ubiT – Ubiquinone biosynthesis accessory factor UbiT in Escherichia coli

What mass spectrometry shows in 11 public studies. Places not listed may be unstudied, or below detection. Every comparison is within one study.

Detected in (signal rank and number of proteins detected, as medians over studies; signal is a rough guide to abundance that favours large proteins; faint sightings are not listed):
cultured cells [#1200 of 2300 (6 studies, 550 to 1700)]
cultured cells (Escherichia coli with Escherichia virus T7) [#1400 of 2700 (1 study)]

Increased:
Escherichia coli BW25113 cells grown anaerobically in LB with nitrate; 2,2'-dipyridyl (iron chelation) vs no chelator, in tusA deletion: quantified only in ΔtusA + dipyridyl (n=3)

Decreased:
Escherichia coli MG1655 cells grown in LB; dnaKJ deletion vs wild type: 2.6x (n=2)
Escherichia coli MG1655 cells grown in LB; dnaKJ and lon deletion vs wild type: 2.7x (n=2)
Escherichia coli BW25113 cultures; CP4-57 prophage deletion vs wild type, mid-log in LB: 2.3x (n=3)
Escherichia coli BW25113 cultures; ssrA deletion vs wild type, mid-log in LB: 1.6x (n=3)
Escherichia coli BW25113 cultures carrying the pMW118 vector; CP4-57 prophage deletion vs wild type, both with pMW118 vector: 1.9x (n=3)
Escherichia coli BW25113 cultures carrying the pMW118 vector; ssrA deletion vs wild type, both with pMW118 vector: 2x (n=3)
Escherichia coli K-12 cells; editing-deficient IleRS vs wild-type IleRS, both with clpB deletion and norvaline added: 2.5x (n=4)
Escherichia coli K-12 cells; valine added vs no addition, editing-deficient IleRS with clpB deletion: 1.8x (n=4)
Escherichia coli K-12 cells; norvaline added vs no addition, editing-deficient IleRS with clpB deletion: 2.2x (n=4)
Escherichia coli K-12 cells; norvaline added vs no addition, editing-deficient IleRS: 1.8x (n=4)
uropathogenic Escherichia coli CFT073 cells grown in MOPS glucose minimal medium; aerobic vs anaerobic growth, wild type: 3x (n=3)
Escherichia coli K-12 MG1655 cells grown in MOPS glucose minimal medium; fur deletion vs wild type, aerobic growth: 2.4x (n=3)
Escherichia coli K-12 MG1655 cells grown in MOPS glucose minimal medium; aerobic vs anaerobic growth, wild type: 16x (n=3)
Escherichia coli K-12 MG1655 cultures; 5x rnpA49 amplification vs rnpA49 parent, both at 30 C: 1.7x (n=2)
soluble fraction of E. coli delta metC cells grown in minimal medium to stationary phase; Resc4 expression vs natural metC expression: 1.9x (n=3)